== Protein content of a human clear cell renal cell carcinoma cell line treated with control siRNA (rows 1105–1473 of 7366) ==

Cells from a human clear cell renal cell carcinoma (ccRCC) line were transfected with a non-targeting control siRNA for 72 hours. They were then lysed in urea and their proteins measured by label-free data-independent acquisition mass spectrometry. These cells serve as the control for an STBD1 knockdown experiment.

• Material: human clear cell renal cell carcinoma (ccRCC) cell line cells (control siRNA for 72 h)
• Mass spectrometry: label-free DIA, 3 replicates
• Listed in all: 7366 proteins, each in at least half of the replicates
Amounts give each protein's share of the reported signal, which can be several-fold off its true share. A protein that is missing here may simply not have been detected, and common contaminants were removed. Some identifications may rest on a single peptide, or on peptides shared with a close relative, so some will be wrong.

Rank	Gene	Accession	Protein	Amount (%)
1105	AIMP2	Q13155	Aminoacyl tRNA synthase complex-interacting multifunctional protein 2	0.012
1106	GMFG/GMFB	O60234	Glia maturation factor gamma	0.012
1107	TAP2	Q03519	Antigen peptide transporter 2	0.012
1108	NANS	Q9NR45	N-acetylneuraminate-9-phosphate synthase	0.012
1109	NUDCD1	Q96RS6	NudC domain-containing protein 1	0.012
1110	FAM136A	Q96C01	Protein FAM136A	0.012
1111	ATP1B3	P54709	Sodium/potassium-transporting ATPase subunit beta-3	0.012
1112	AKR1B15/AKR1B1	C9JRZ8	Aldo-keto reductase family 1 member B15	0.012
1113	XPO5	Q9HAV4	Exportin-5	0.012
1114	PRPS1	P60891	Ribose-phosphate pyrophosphokinase 1	0.012
1115	RAB2A	P61019	Ras-related protein Rab-2A	0.012
1116	ERLIN1/ERLIN2	O75477	Erlin-1	0.012
1117	PRKAR2A	P13861	cAMP-dependent protein kinase type II-alpha regulatory subunit	0.012
1118	CCAR1	Q8IX12	Cell division cycle and apoptosis regulator protein 1	0.012
1119	DKC1	O60832	H/ACA ribonucleoprotein complex subunit DKC1	0.012
1120	HEXA	P06865	Beta-hexosaminidase subunit alpha	0.012
1121	VAPA	Q9P0L0	Vesicle-associated membrane protein-associated protein A	0.012
1122	SEPTIN11	Q9NVA2	Septin-11	0.012
1123	MCM3	P25205	DNA replication licensing factor MCM3	0.012
1124	UBXN4	Q92575	UBX domain-containing protein 4	0.012
1125	RIC8A	Q9NPQ8	Chaperone Ric-8A	0.012
1126	APEX1	P27695	DNA repair nuclease/redox regulator APEX1	0.012
1127	BLVRA	P53004	Biliverdin reductase A	0.012
1128	PPIL1	Q9Y3C6	Peptidyl-prolyl cis-trans isomerase-like 1	0.012
1129	IDH3A	P50213	Isocitrate dehydrogenase [NAD] subunit alpha, mitochondrial	0.012
1130	VBP1	P61758	Prefoldin subunit 3	0.012
1131	PYCR1/PYCR2	P32322	Pyrroline-5-carboxylate reductase 1, mitochondrial	0.012
1132	CBR3/CBR1	O75828	Carbonyl reductase [NADPH] 3	0.012
1133	ERO1A	Q96HE7	ERO1-like protein alpha	0.012
1134	CISD1	Q9NZ45	CDGSH iron-sulfur domain-containing protein 1	0.012
1135	CELF1	Q92879	CUGBP Elav-like family member 1	0.012
1136	COX7A2	P14406	Cytochrome c oxidase subunit 7A2, mitochondrial	0.012
1137	RRP9	O43818	U3 small nucleolar RNA-interacting protein 2	0.012
1138	DDX18	Q9NVP1	ATP-dependent RNA helicase DDX18	0.012
1139	TSPAN3	O60637	Tetraspanin-3	0.012
1140	TOMM40	O96008	Mitochondrial import receptor subunit TOM40 homolog	0.012
1141	RSU1	Q15404	Ras suppressor protein 1	0.012
1142	SPAG9	O60271	C-Jun-amino-terminal kinase-interacting protein 4	0.012
1143	LETM1	O95202	Mitochondrial proton/calcium exchanger protein	0.012
1144	EBNA1BP2	Q99848	Probable rRNA-processing protein EBP2	0.012
1145	LRRFIP2	Q9Y608	Leucine-rich repeat flightless-interacting protein 2	0.012
1146	MCRIP1	C9JLW8	Mapk-regulated corepressor-interacting protein 1	0.012
1147	NSUN2	Q08J23	RNA cytosine C(5)-methyltransferase NSUN2	0.012
1148	IARS1	P41252	Isoleucine--tRNA ligase, cytoplasmic	0.012
1149	ALCAM	Q13740	CD166 antigen	0.012
1150	PMM2	O15305	Phosphomannomutase 2	0.012
1151	COPS8	Q99627	COP9 signalosome complex subunit 8	0.012
1152	NDUFA10	O95299	NADH dehydrogenase [ubiquinone] 1 alpha subcomplex subunit 10, mitochondrial	0.012
1153	PRMT5	O14744	Protein arginine N-methyltransferase 5	0.012
1154	MCM2	P49736	DNA replication licensing factor MCM2	0.012
1155	SLC25A4/SLC25A6	P12235	ADP/ATP translocase 1	0.012
1156	ATP6V0D1	P61421	V-type proton ATPase subunit d 1	0.012
1157	TRA2A	Q13595	Transformer-2 protein homolog alpha	0.012
1158	ACSL4	O60488	Long-chain-fatty-acid--CoA ligase 4	0.012
1159	ARL8B	Q9NVJ2	ADP-ribosylation factor-like protein 8B	0.012
1160	GMFB	P60983	Glia maturation factor beta	0.012
1161	SUMF2	Q8NBJ7	Inactive C-alpha-formylglycine-generating enzyme 2	0.012
1162	GSK3B	P49841	Glycogen synthase kinase-3 beta	0.012
1163	OCIAD1	Q9NX40	OCIA domain-containing protein 1	0.012
1164	MRPL39	Q9NYK5	Large ribosomal subunit protein mL39	0.012
1165	ARHGEF2	Q92974	Rho guanine nucleotide exchange factor 2	0.012
1166	COPZ1	P61923	Coatomer subunit zeta-1	0.012
1167	SCO1	O75880	Protein SCO1 homolog, mitochondrial	0.012
1168	NAPA	P54920	Alpha-soluble NSF attachment protein	0.012
1169	VDAC3	Q9Y277	Non-selective voltage-gated ion channel VDAC3	0.012
1170	TMEM97	Q5BJF2	Sigma intracellular receptor 2	0.012
1171	KIF5C/KIF5B/KIF5A	O60282	Kinesin heavy chain isoform 5C	0.012
1172	PTBP3/PTBP1	O95758	Polypyrimidine tract-binding protein 3	0.012
1173	MAP2K3	P46734	Dual specificity mitogen-activated protein kinase kinase 3	0.012
1174	CARHSP1	Q9Y2V2	Calcium-regulated heat-stable protein 1	0.011
1175	GNL3	Q9BVP2	Guanine nucleotide-binding protein-like 3	0.011
1176	DDX27	Q96GQ7	Probable ATP-dependent RNA helicase DDX27	0.011
1177	TSR1	Q2NL82	Pre-rRNA-processing protein TSR1 homolog	0.011
1178	PPP2R2A	P63151	Serine/threonine-protein phosphatase 2A 55 kDa regulatory subunit B alpha isoform	0.011
1179	TOMM6	Q96B49	Mitochondrial import receptor subunit TOM6 homolog	0.011
1180	S100A13	Q99584	Protein S100-A13	0.011
1181	VAMP2/VAMP3	P63027	Vesicle-associated membrane protein 2	0.011
1182	PCNP	Q8WW12	PEST proteolytic signal-containing nuclear protein	0.011
1183	ATP5F1E/ATP5F1EP2	P56381	ATP synthase F(1) complex subunit epsilon, mitochondrial	0.011
1184	SRSF11	Q05519	Serine/arginine-rich splicing factor 11	0.011
1185	WDR18	Q9BV38	WD repeat-containing protein 18	0.011
1186	SUPT16H	Q9Y5B9	FACT complex subunit SPT16	0.011
1187	UQCRB	P14927	Cytochrome b-c1 complex subunit 7	0.011
1188	UBE2Z	Q9H832	Ubiquitin-conjugating enzyme E2 Z	0.011
1189	RAB5B	P61020	Ras-related protein Rab-5B	0.011
1190	IPO4	Q8TEX9	Importin-4	0.011
1191	LBR	Q14739	Delta(14)-sterol reductase LBR	0.011
1192	MRTO4	Q9UKD2	mRNA turnover protein 4 homolog	0.011
1193	NCLN	Q969V3	BOS complex subunit NCLN	0.011
1194	SPCS2	Q15005	Signal peptidase complex subunit 2	0.011
1195	DFFA	O00273	DNA fragmentation factor subunit alpha	0.011
1196	VPS29	Q9UBQ0	Vacuolar protein sorting-associated protein 29	0.011
1197	ATXN2L	Q8WWM7	Ataxin-2-like protein	0.011
1198	CPNE3	O75131	Copine-3	0.011
1199	EIF1AX	P47813	Eukaryotic translation initiation factor 1A, X-chromosomal	0.011
1200	ATP6V1G1	O75348	V-type proton ATPase subunit G 1	0.011
1201	RBM4B/RBM4	Q9BQ04	RNA-binding protein 4B	0.011
1202	CTBP2/CTBP1	P56545	C-terminal-binding protein 2	0.011
1203	SF3B4	Q15427	Splicing factor 3B subunit 4	0.011
1204	CHERP	Q8IWX8	Calcium homeostasis endoplasmic reticulum protein	0.011
1205	PRDX4	Q13162	Peroxiredoxin-4	0.011
1206	IARS2	Q9NSE4	Isoleucine--tRNA ligase, mitochondrial	0.011
1207	PRPF8	Q6P2Q9	Pre-mRNA-processing-splicing factor 8	0.011
1208	PXN	P49023	Paxillin	0.011
1209	TMEM43	Q9BTV4	Transmembrane protein 43	0.011
1210	MAP1B	P46821	Microtubule-associated protein 1B	0.011
1211	ERH	P84090	Enhancer of rudimentary homolog	0.011
1212	EEA1	Q15075	Early endosome antigen 1	0.011
1213	NDUFS1	P28331	NADH-ubiquinone oxidoreductase 75 kDa subunit, mitochondrial	0.011
1214	PNN	Q9H307	Pinin	0.011
1215	MRPL54	Q6P161	Large ribosomal subunit protein mL54	0.011
1216	NUDCD2	Q8WVJ2	NudC domain-containing protein 2	0.011
1217	OGDH	Q02218	2-oxoglutarate dehydrogenase complex component E1	0.011
1218	SH3BGRL	O75368	Adapter SH3BGRL	0.011
1219	DDX47	Q9H0S4	Probable ATP-dependent RNA helicase DDX47	0.011
1220	NUDT5	Q9UKK9	ADP-sugar pyrophosphatase	0.011
1221	MYADM	Q96S97	Myeloid-associated differentiation marker	0.011
1222	ACOT13	Q9NPJ3	Acyl-coenzyme A thioesterase 13	0.011
1223	PFDN4	Q9NQP4	Prefoldin subunit 4	0.011
1224	ADK	P55263	Adenosine kinase	0.011
1225	HOMER3	Q9NSC5	Homer protein homolog 3	0.011
1226	CTSZ	Q9UBR2	Cathepsin Z	0.011
1227	DNPEP	Q9ULA0	Aspartyl aminopeptidase	0.011
1228	LIMS1	P48059	LIM and senescent cell antigen-like-containing domain protein 1	0.011
1229	PSMB3	P49720	Proteasome subunit beta type-3	0.011
1230	PAK1IP1	Q9NWT1	p21-activated protein kinase-interacting protein 1	0.011
1231	MTDH	Q86UE4	Protein LYRIC	0.011
1232	SOD2	P04179	Superoxide dismutase [Mn], mitochondrial	0.011
1233	PRPF6	O94906	Pre-mRNA-processing factor 6	0.011
1234	RAB21	Q9UL25	Ras-related protein Rab-21	0.011
1235	WDR43	Q15061	WD repeat-containing protein 43	0.011
1236	OSTC	Q9NRP0	Oligosaccharyltransferase complex subunit OSTC	0.011
1237	ITGB6	P18564	Integrin beta-6	0.011
1238	DHRS7	Q9Y394	Dehydrogenase/reductase SDR family member 7	0.011
1239	ILK	Q13418	Scaffold protein ILK	0.011
1240	MOB1B/MOB1A	Q7L9L4	MOB kinase activator 1B	0.011
1241	ALDOC	P09972	Fructose-bisphosphate aldolase C	0.011
1242	LONP1	P36776	Lon protease homolog, mitochondrial	0.011
1243	BLMH	Q13867	Bleomycin hydrolase	0.011
1244	SAFB	Q15424	Scaffold attachment factor B1	0.011
1245	ACAT2	Q9BWD1	Acetyl-CoA acetyltransferase, cytosolic	0.011
1246	NUP98	P52948	Nuclear pore complex protein Nup98-Nup96	0.011
1247	EIF3F	O00303	Eukaryotic translation initiation factor 3 subunit F	0.011
1248	STAU1	O95793	Double-stranded RNA-binding protein Staufen homolog 1	0.011
1249	SAMM50	Q9Y512	Sorting and assembly machinery component 50 homolog	0.011
1250	TIMM10	P62072	Mitochondrial import inner membrane translocase subunit Tim10	0.011
1251	ZMPSTE24	O75844	CAAX prenyl protease 1 homolog	0.011
1252	TIPRL	O75663	TIP41-like protein	0.011
1253	UGP2	Q16851	UTP--glucose-1-phosphate uridylyltransferase	0.011
1254	PUS1	Q9Y606	Pseudouridylate synthase 1 homolog	0.011
1255	TIMM44	O43615	Mitochondrial import inner membrane translocase subunit TIM44	0.01
1256	MRPL21	Q7Z2W9	Large ribosomal subunit protein bL21m	0.01
1257	C11orf98	E9PRG8	Uncharacterized protein C11orf98	0.01
1258	ABI1	Q8IZP0	Abl interactor 1	0.01
1259	UBQLN1	Q9UMX0	Ubiquilin-1	0.01
1260	FHOD1	Q9Y613	FH1/FH2 domain-containing protein 1	0.01
1261	UBAP2L	Q14157	Ubiquitin-associated protein 2-like	0.01
1262	AMOTL2	Q9Y2J4	Angiomotin-like protein 2	0.01
1263	STT3B	Q8TCJ2	Dolichyl-diphosphooligosaccharide--protein glycosyltransferase subunit STT3B	0.01
1264	ARL3	P36405	ADP-ribosylation factor-like protein 3	0.01
1265	UQCRQ	O14949	Cytochrome b-c1 complex subunit 8	0.01
1266	ATXN10	Q9UBB4	Ataxin-10	0.01
1267	HMOX2	P30519	Heme oxygenase 2	0.01
1268	LSM8	O95777	U6 snRNA-associated Sm-like protein LSm8	0.01
1269	AGK	Q53H12	Acylglycerol kinase, mitochondrial	0.01
1270	CPSF7	Q8N684	Cleavage and polyadenylation specificity factor subunit 7	0.01
1271	NECAP1	Q8NC96	Adaptin ear-binding coat-associated protein 1	0.01
1272	SUCLG2	Q96I99	Succinate--CoA ligase [GDP-forming] subunit beta, mitochondrial	0.01
1273	VPS35	Q96QK1	Vacuolar protein sorting-associated protein 35	0.01
1274	TRA2B	P62995	Transformer-2 protein homolog beta	0.01
1275	SUGT1	Q9Y2Z0	Protein SGT1 homolog	0.01
1276	GNB2	P62879	Guanine nucleotide-binding protein G(I)/G(S)/G(T) subunit beta-2	0.01
1277	SNRPA	P09012	U1 small nuclear ribonucleoprotein A	0.01
1278	HDHD5	Q9BXW7	Haloacid dehalogenase-like hydrolase domain-containing 5	0.01
1279	CHMP2B	Q9UQN3	Charged multivesicular body protein 2b	0.01
1280	CUL4A/CUL4B	Q13619	Cullin-4A	0.01
1281	PNPT1	Q8TCS8	Polyribonucleotide nucleotidyltransferase 1, mitochondrial	0.01
1282	LUC7L/LUC7L2	Q9NQ29	Putative RNA-binding protein Luc7-like 1	0.01
1283	HSD17B12	Q53GQ0	Very-long-chain 3-oxoacyl-CoA reductase	0.01
1284	DNM2/DNM1	P50570	Dynamin-2	0.01
1285	NSF	P46459	Vesicle-fusing ATPase	0.01
1286	GRSF1	Q12849	G-rich sequence factor 1	0.01
1287	AP1B1	Q10567	AP-1 complex subunit beta-1	0.01
1288	VASP	P50552	Vasodilator-stimulated phosphoprotein	0.01
1289	NFU1	Q9UMS0	NFU1 iron-sulfur cluster scaffold homolog, mitochondrial	0.01
1290	EPB41L2	O43491	Band 4.1-like protein 2	0.01
1291	DHCR24	Q15392	Delta(24)-sterol reductase	0.01
1292	TECR	Q9NZ01	Very-long-chain enoyl-CoA reductase	0.01
1293	DNASE2	O00115	Deoxyribonuclease-2-alpha	0.01
1294	PRKAR1A/PRKAR1B	P10644	cAMP-dependent protein kinase type I-alpha regulatory subunit	0.01
1295	SYNGR2	O43760	Synaptogyrin-2	0.01
1296	ANXA6	P08133	Annexin A6	0.01
1297	RER1	O15258	Protein RER1	0.01
1298	KPNA6/KPNA1	O60684	Importin subunit alpha-7	0.01
1299	EIF1AY/EIF1AX	O14602	Eukaryotic translation initiation factor 1A, Y-chromosomal	0.01
1300	BAG6	P46379	Large proline-rich protein BAG6	0.01
1301	SNRNP200	O75643	U5 small nuclear ribonucleoprotein 200 kDa helicase	0.01
1302	SRP14	P37108	Signal recognition particle 14 kDa protein	0.01
1303	RRAS/RRAS2	P10301	Ras-related protein R-Ras	0.01
1304	HEATR1	Q9H583	HEAT repeat-containing protein 1	0.01
1305	ATP6V1B2	P21281	V-type proton ATPase subunit B, brain isoform	0.01
1306	COX17	Q14061	Cytochrome c oxidase copper chaperone	0.01
1307	HGS	O14964	Hepatocyte growth factor-regulated tyrosine kinase substrate	0.01
1308	TCEAL3	Q969E4	Transcription elongation factor A protein-like 3	0.01
1309	TM9SF3	Q9HD45	Transmembrane 9 superfamily member 3	0.01
1310	C11orf68	Q9H3H3	UPF0696 protein C11orf68	0.01
1311	CBX3	Q13185	Chromobox protein homolog 3	0.01
1312	ARHGAP18	Q8N392	Rho GTPase-activating protein 18	0.01
1313	NDUFA8	P51970	NADH dehydrogenase [ubiquinone] 1 alpha subcomplex subunit 8	0.01
1314	VPS4B/FIGNL1/VPS4A	O75351	Vacuolar protein sorting-associated protein 4B	0.01
1315	OTUB1	Q96FW1	Ubiquitin thioesterase OTUB1	0.01
1316	SEC24C	P53992	Protein transport protein Sec24C	0.01
1317	PSPH	P78330	Phosphoserine phosphatase	0.0099
1318	CARS2	Q9HA77	Probable cysteine--tRNA ligase, mitochondrial	0.0099
1319	SRP54	P61011	Signal recognition particle subunit SRP54	0.0099
1320	MCM7	P33993	DNA replication licensing factor MCM7	0.0099
1321	TIA1/TIAL1	P31483	Cytotoxic granule associated RNA binding protein TIA1	0.0099
1322	SEMA4D	Q92854	Semaphorin-4D	0.0099
1323	FXR1/FXR2	P51114	RNA-binding protein FXR1	0.0099
1324	CHMP5	Q9NZZ3	Charged multivesicular body protein 5	0.0099
1325	PPP1R18	Q6NYC8	Phostensin	0.0099
1326	PRRC1	Q96M27	Protein PRRC1	0.0099
1327	ATOX1	O00244	Copper transport protein ATOX1	0.0098
1328	TAP1	Q03518	Antigen peptide transporter 1	0.0098
1329	TSPO	P30536	Translocator protein	0.0098
1330	XPO1	O14980	Exportin-1	0.0098
1331	ACADM	P11310	Medium-chain specific acyl-CoA dehydrogenase, mitochondrial	0.0098
1332	C1GALT1	Q9NS00	Glycoprotein-N-acetylgalactosamine 3-beta-galactosyltransferase 1	0.0098
1333	PCYT1A/PCYT1B	P49585	Choline-phosphate cytidylyltransferase A	0.0098
1334	NUP50	Q9UKX7	Nuclear pore complex protein Nup50	0.0098
1335	ARF5	P84085	ADP-ribosylation factor 5	0.0098
1336	TMX3	Q96JJ7	Protein disulfide-isomerase TMX3	0.0098
1337	RIN1	Q13671	Ras and Rab interactor 1	0.0098
1338	MT-ATP6	P00846	ATP synthase F(0) complex subunit a	0.0098
1339	TMED4	Q7Z7H5	Transmembrane emp24 domain-containing protein 4	0.0097
1340	RPA2	P15927	Replication protein A 32 kDa subunit	0.0097
1341	L1CAM	P32004	Neural cell adhesion molecule L1	0.0097
1342	GSN	P06396	Gelsolin	0.0097
1343	DYNC1LI1	Q9Y6G9	Cytoplasmic dynein 1 light intermediate chain 1	0.0097
1344	SF1	Q15637	Splicing factor 1	0.0097
1345	RBM25	P49756	RNA-binding protein 25	0.0096
1346	PRRC2C	Q9Y520	Protein PRRC2C	0.0096
1347	IRGQ	Q8WZA9	Immunity-related GTPase family Q protein	0.0096
1348	TWF1	Q12792	Twinfilin-1	0.0096
1349	PRMT3	O60678	Protein arginine N-methyltransferase 3	0.0096
1350	BOP1	Q14137	Ribosome biogenesis protein BOP1	0.0096
1351	ISYNA1	Q9NPH2	Inositol-3-phosphate synthase 1	0.0096
1352	ABCF2	Q9UG63	ATP-binding cassette sub-family F member 2	0.0096
1353	SNAP29	O95721	Synaptosomal-associated protein 29	0.0096
1354	C16orf89	Q6UX73	UPF0764 protein C16orf89	0.0096
1355	STOML2	Q9UJZ1	Stomatin-like protein 2, mitochondrial	0.0096
1356	WDR36	Q8NI36	WD repeat-containing protein 36	0.0096
1357	NME2	P22392	Nucleoside diphosphate kinase B	0.0095
1358	TOR1AIP1	Q5JTV8	Torsin-1A-interacting protein 1	0.0095
1359	PPIF	P30405	Peptidyl-prolyl cis-trans isomerase F, mitochondrial	0.0095
1360	TMOD3	Q9NYL9	Tropomodulin-3	0.0095
1361	IRS2	Q9Y4H2	Insulin receptor substrate 2	0.0095
1362	RRM2	P31350	Ribonucleoside-diphosphate reductase subunit M2	0.0095
1363	PTTG1IP	P53801	Pituitary tumor-transforming gene 1 protein-interacting protein	0.0095
1364	MCM4	P33991	DNA replication licensing factor MCM4	0.0095
1365	CSRP1	P21291	Cysteine and glycine-rich protein 1	0.0095
1366	POLDIP2	Q9Y2S7	Polymerase delta-interacting protein 2	0.0095
1367	GORASP2	Q9H8Y8	Golgi reassembly-stacking protein 2	0.0094
1368	SEC23A/SEC23B	Q15436	Protein transport protein Sec23A	0.0094
1369	NHERF1	O14745	Na(+)/H(+) exchange regulatory cofactor NHE-RF1	0.0094
1370	PBDC1	Q9BVG4	Protein PBDC1	0.0094
1371	CNP	P09543	2',3'-cyclic-nucleotide 3'-phosphodiesterase	0.0094
1372	NUCKS1	Q9H1E3	Nuclear ubiquitous casein and cyclin-dependent kinase substrate 1	0.0094
1373	HSD17B4	P51659	Peroxisomal multifunctional enzyme type 2	0.0094
1374	PLD3	Q8IV08	5'-3' exonuclease PLD3	0.0094
1375	CHLSN	Q9BRJ6	Protein cholesin	0.0094
1376	SUCLA2	Q9P2R7	Succinate--CoA ligase [ADP-forming] subunit beta, mitochondrial	0.0094
1377	SPTBN2/SPTBN1	O15020	Spectrin beta chain, non-erythrocytic 2	0.0093
1378	ZCCHC8	Q6NZY4	Zinc finger CCHC domain-containing protein 8	0.0093
1379	SCAMP3	O14828	Secretory carrier-associated membrane protein 3	0.0093
1380	TRIP6	Q15654	Thyroid receptor-interacting protein 6	0.0093
1381	DNAJA3	Q96EY1	DnaJ homolog subfamily A member 3, mitochondrial	0.0093
1382	GPX8	Q8TED1	Probable glutathione peroxidase 8	0.0093
1383	ANXA4	P09525	Annexin A4	0.0093
1384	DNAJB6/DNAJB2	O75190	DnaJ homolog subfamily B member 6	0.0093
1385	COPS4	Q9BT78	COP9 signalosome complex subunit 4	0.0093
1386	UFM1	P61960	Ubiquitin-fold modifier 1	0.0092
1387	SRSF5	Q13243	Serine/arginine-rich splicing factor 5	0.0092
1388	GNG12	Q9UBI6	Guanine nucleotide-binding protein G(I)/G(S)/G(O) subunit gamma-12	0.0092
1389	CBFB	Q13951	Core-binding factor subunit beta	0.0092
1390	COPE	O14579	Coatomer subunit epsilon	0.0092
1391	KGD4	P82909	Alpha-ketoglutarate dehydrogenase component 4	0.0092
1392	TRIP10	Q15642	Cdc42-interacting protein 4	0.0092
1393	METAP2	P50579	Methionine aminopeptidase 2	0.0092
1394	NENF	Q9UMX5	Neudesin	0.0092
1395	RBPMS	Q93062	RNA-binding protein with multiple splicing	0.0092
1396	ARL8A/ARL8B	Q96BM9	ADP-ribosylation factor-like protein 8A	0.0092
1397	ZFR	Q96KR1	Zinc finger RNA-binding protein	0.0091
1398	CHTOP	Q9Y3Y2	Chromatin target of PRMT1 protein	0.0091
1399	TMED7	Q9Y3B3	Transmembrane emp24 domain-containing protein 7	0.0091
1400	RAB18	Q9NP72	Ras-related protein Rab-18	0.0091
1401	RBMS1	P29558	RNA-binding motif, single-stranded-interacting protein 1	0.0091
1402	EEF1E1	O43324	Eukaryotic translation elongation factor 1 epsilon-1	0.0091
1403	LAP3	P28838	Cytosol aminopeptidase	0.0091
1404	ADISSP	Q9GZN8	Adipose-secreted signaling protein	0.0091
1405	UBE2K	P61086	Ubiquitin-conjugating enzyme E2 K	0.0091
1406	DNAJC9	Q8WXX5	DnaJ homolog subfamily C member 9	0.0091
1407	POR	P16435	NADPH--cytochrome P450 reductase	0.0091
1408	LYPLA2	O95372	Acyl-protein thioesterase 2	0.0091
1409	MAT2B	Q9NZL9	Methionine adenosyltransferase 2 subunit beta	0.0091
1410	NDUFA2	O43678	NADH dehydrogenase [ubiquinone] 1 alpha subcomplex subunit 2	0.0091
1411	NUP153	P49790	Nuclear pore complex protein Nup153	0.0091
1412	VKORC1	Q9BQB6	Vitamin K epoxide reductase complex subunit 1	0.0091
1413	PREB	Q9HCU5	Guanine nucleotide-exchange factor SEC12	0.0091
1414	PTPN11	Q06124	Tyrosine-protein phosphatase non-receptor type 11	0.0091
1415	LACTB	P83111	Serine beta-lactamase-like protein LACTB, mitochondrial	0.0091
1416	NAT14	Q8WUY8	Probable N-acetyltransferase 14	0.0091
1417	DNAJC7	Q99615	DnaJ homolog subfamily C member 7	0.009
1418	CLNS1A	P54105	Methylosome subunit pICln	0.009
1419	EHD4	Q9H223	EH domain-containing protein 4	0.009
1420	DAGLB	Q8NCG7	Diacylglycerol lipase-beta	0.009
1421	ARHGAP4	P98171	Rho GTPase-activating protein 4	0.009
1422	CRYZ	Q08257	Quinone oxidoreductase	0.009
1423	CLPP	Q16740	ATP-dependent Clp protease proteolytic subunit, mitochondrial	0.009
1424	KLC1/KLC2	Q07866	Kinesin light chain 1	0.009
1425	IGBP1	P78318	Immunoglobulin-binding protein 1	0.009
1426	TAX1BP3	O14907	Tax1-binding protein 3	0.009
1427	BAG2	O95816	BAG family molecular chaperone regulator 2	0.009
1428	TMED2	Q15363	Transmembrane emp24 domain-containing protein 2	0.009
1429	DUSP3	P51452	Dual specificity protein phosphatase 3	0.009
1430	GAR1	Q9NY12	H/ACA ribonucleoprotein complex subunit 1	0.009
1431	RABIF	P47224	Guanine nucleotide exchange factor MSS4	0.009
1432	ARHGAP1	Q07960	Rho GTPase-activating protein 1	0.009
1433	PIN4	Q9Y237	Peptidyl-prolyl cis-trans isomerase NIMA-interacting 4	0.009
1434	NOMO1/NOMO2	Q15155	BOS complex subunit NOMO1	0.009
1435	IFI16	Q16666	Gamma-interferon-inducible protein 16	0.0089
1436	NIBAN2	Q96TA1	Protein Niban 2	0.0089
1437	RRP1	P56182	Ribosomal RNA processing protein 1 homolog A	0.0089
1438	UGGT1	Q9NYU2	UDP-glucose:glycoprotein glucosyltransferase 1	0.0089
1439	APRT	P07741	Adenine phosphoribosyltransferase	0.0089
1440	EIF2A	Q9BY44	Eukaryotic translation initiation factor 2A	0.0089
1441	SNX6	Q9UNH7	Sorting nexin-6	0.0089
1442	PML	P29590	Protein PML	0.0089
1443	CDC5L	Q99459	Cell division cycle 5-like protein	0.0089
1444	HNRNPUL1	Q9BUJ2	Heterogeneous nuclear ribonucleoprotein U-like protein 1	0.0089
1445	WASF2	Q9Y6W5	Actin-binding protein WASF2	0.0088
1446	MRPL22	Q9NWU5	Large ribosomal subunit protein uL22m	0.0088
1447	ITGB4	P16144	Integrin beta-4	0.0088
1448	GMPR2	Q9P2T1	GMP reductase 2	0.0088
1449	MRPS28	Q9Y2Q9	Small ribosomal subunit protein bS1m	0.0088
1450	DYNC1LI2	O43237	Cytoplasmic dynein 1 light intermediate chain 2	0.0088
1451	SCFD1	Q8WVM8	Sec1 family domain-containing protein 1	0.0088
1452	STUB1	Q9UNE7	E3 ubiquitin-protein ligase CHIP	0.0088
1453	POLR1C	O15160	DNA-directed RNA polymerases I and III subunit RPAC1	0.0088
1454	SAE1	Q9UBE0	SUMO-activating enzyme subunit 1	0.0088
1455	LAMTOR5	O43504	Ragulator complex protein LAMTOR5	0.0088
1456	PES1	O00541	Pescadillo homolog	0.0088
1457	TNPO1	Q92973	Transportin-1	0.0088
1458	SEPTIN10	Q9P0V9	Septin-10	0.0088
1459	GTF2I	P78347	General transcription factor II-I	0.0088
1460	USP7	Q93009	Ubiquitin carboxyl-terminal hydrolase 7	0.0088
1461	TMA7	Q9Y2S6	Translation machinery-associated protein 7	0.0087
1462	AP1M1	Q9BXS5	AP-1 complex subunit mu-1	0.0087
1463	PDE12	Q6L8Q7	2',5'-phosphodiesterase 12	0.0087
1464	UBLCP1	Q8WVY7	Ubiquitin-like domain-containing CTD phosphatase 1	0.0087
1465	TSN	Q15631	Translin	0.0087
1466	PAFAH1B2	P68402	Platelet-activating factor acetylhydrolase IB subunit alpha2	0.0087
1467	POLR1D	P0DPB6	DNA-directed RNA polymerases I and III subunit RPAC2	0.0087
1468	SYNE1	Q8NF91	Nesprin-1	0.0087
1469	TMEM109	Q9BVC6	Voltage-gated monoatomic cation channel TMEM109	0.0087
1470	SRPRB	Q9Y5M8	Signal recognition particle receptor subunit beta	0.0087
1471	NIT2	Q9NQR4	Omega-amidase NIT2	0.0087
1472	DDX56	Q9NY93	Probable ATP-dependent RNA helicase DDX56	0.0087
1473	DRG1	Q9Y295	Developmentally-regulated GTP-binding protein 1	0.0087